== fra – Intracellular iron chaperone frataxin in Bacillus subtilis [Q797E6] ==

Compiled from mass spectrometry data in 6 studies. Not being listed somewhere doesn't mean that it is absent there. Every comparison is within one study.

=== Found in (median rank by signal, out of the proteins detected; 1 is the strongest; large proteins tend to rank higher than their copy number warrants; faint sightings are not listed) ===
• cultured cells  rank 680 of 1500 (2 studies, 510 to 850)
• spores and germinating cells  rank 940 of 1500 (1 study)
• spores  rank 910 of 1300 (1 study)
• pellicle biofilm  rank 1300 of 2500 (1 study)

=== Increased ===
• Bacillus subtilis PY79 wild-type cells; 3% ethanol (60 min) vs untreated: 3× (n=3)
• Bacillus subtilis PY79 cells with clean deletion of rsbRA-rsbS and all other stressosome components; 3% ethanol (60 min) vs untreated, in stressosome deletion strain: 1.7× (n=3)
• Bacillus subtilis PY79 cells with stop codons in rsbRA and rsbS and deletion of other stressosome components; 3% ethanol (60 min) vs untreated, in rsbRA/rsbS stop-codon strain: 2× (n=3)
• pellicle biofilm of Bacillus subtilis NCIB 3610; 20 h vs 8 h of biofilm growth: 1.6× (n=3)
• pellicle biofilm of Bacillus subtilis NCIB 3610; 32 h vs 8 h of biofilm growth: 1.8× (n=3)